**Fragile X mental retardation, autosomal homolog 2 (fxr2) in Danio rerio**

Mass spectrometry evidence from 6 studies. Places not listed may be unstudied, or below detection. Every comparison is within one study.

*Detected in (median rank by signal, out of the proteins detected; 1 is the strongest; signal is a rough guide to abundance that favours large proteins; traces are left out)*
larva — rank 900 of 3700 (2 studies, 600 to 1200)
embryo — rank 660 of 1500 (1 study)
ventricle — rank 1800 of 5000 (1 study)
larval trunk — rank 1900 of 5700 (1 study)
PAC2 cells — rank 2300 of 6400 (1 study)
atrium — rank 2300 of 5300 (1 study)